MACROD1 – Mono-ADP ribosylhydrolase 1 in Macaca fascicularis [A0A2K5UAE5]

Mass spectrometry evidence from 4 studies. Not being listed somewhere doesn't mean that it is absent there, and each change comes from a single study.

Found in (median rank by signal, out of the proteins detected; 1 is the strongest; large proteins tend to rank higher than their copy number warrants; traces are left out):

  liver: rank 1400 of 4300 (1 study)
  sperm: rank 1000 of 1500 (1 study)
  cerebral cortex: rank 2100 of 5300 (1 study)
  spinal cord: rank 2700 of 5200 (1 study)

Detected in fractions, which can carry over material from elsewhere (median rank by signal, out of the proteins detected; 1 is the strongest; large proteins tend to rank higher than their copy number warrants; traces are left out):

  cerebral cortex, synaptosomes: rank 600 of 7900 (1 study)